## NADP-dependent malic enzyme, chloroplastic (MOD1) in Zea mays

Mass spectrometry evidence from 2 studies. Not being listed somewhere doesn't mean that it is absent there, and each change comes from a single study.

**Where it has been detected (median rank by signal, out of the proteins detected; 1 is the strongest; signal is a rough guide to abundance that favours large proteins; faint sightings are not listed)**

- leaf (Zea mays with Bipolaris maydis) | #98 of 680 (1 study)

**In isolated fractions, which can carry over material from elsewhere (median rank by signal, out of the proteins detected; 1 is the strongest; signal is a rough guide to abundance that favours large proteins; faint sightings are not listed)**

- leaf, depleted of abundant proteins | #250 of 2100 (1 study)

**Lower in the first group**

- drought (10 days) vs well-watered, in inbred B73, in RuBisCO-depleted leaf extracts of maize inbred B73: 5.5-fold (n=3)